Title: Nitrososphaera viennensis rpoL (Putative DNA-directed RNA polymerase subunit L)

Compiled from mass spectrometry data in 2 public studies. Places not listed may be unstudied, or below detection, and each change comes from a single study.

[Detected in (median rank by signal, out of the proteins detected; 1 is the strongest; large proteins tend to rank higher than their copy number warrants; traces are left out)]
* cultured cells — #400 of 1100 (2 studies, 360 to 440)

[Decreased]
* 0.1 mM vs 2 mM inorganic carbon, with catalase, in Nitrososphaera viennensis strain EN76 cultures: 1.7-fold (n=9)
* 0 mM vs 0.25 mM inorganic carbon, with pyruvate, in Nitrososphaera viennensis strain EN76 cultures: 2-fold (n=5)